Ance-3, Angiotensin-converting enzyme, Drosophila melanogaster [Q8SXX2]

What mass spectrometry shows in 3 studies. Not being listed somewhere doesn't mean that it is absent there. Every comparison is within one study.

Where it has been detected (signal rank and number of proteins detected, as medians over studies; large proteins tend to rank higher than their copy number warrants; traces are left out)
head	#2800 of 5800 (2 studies, 2700 to 3000)

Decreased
salm knockdown vs wild type — indirect flight muscles of adult Drosophila melanogaster — 3-fold (n=2)

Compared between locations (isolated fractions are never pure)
jump muscle vs flight muscle — Drosophila melanogaster — 3-fold lower (n=2)